## Klebsiella pneumoniae ilvC, Ketol-acid reductoisomerase (NADP(+))

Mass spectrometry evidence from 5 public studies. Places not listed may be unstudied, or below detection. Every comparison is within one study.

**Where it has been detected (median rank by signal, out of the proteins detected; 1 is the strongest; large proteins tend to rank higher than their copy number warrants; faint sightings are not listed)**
cultured cells	rank 450 of 1700 (5 studies, 30 to 490)

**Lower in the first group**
human serum vs RPMI 1640 medium (2 h) — Klebsiella pneumoniae strain 03-311-0071 bacterial cultures — 3.3x (n=6)
human serum vs RPMI 1640 medium (2 h) — Klebsiella pneumoniae strain AJ055 bacterial cultures — 2.8x (n=6)